Fjoh_1225, aldehyde dehydrogenase (NAD(+)) in Flavobacterium johnsoniae

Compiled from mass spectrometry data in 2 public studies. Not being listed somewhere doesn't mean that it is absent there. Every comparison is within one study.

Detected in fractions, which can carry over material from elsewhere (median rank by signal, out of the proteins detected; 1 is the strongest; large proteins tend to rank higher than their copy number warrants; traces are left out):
- cultured cells, soluble fraction: no. 120 of 2400 (1 study)
- cultured cells, outer membrane: no. 430 of 1800 (1 study)
- cultured cells, membranes: no. 530 of 1800 (1 study)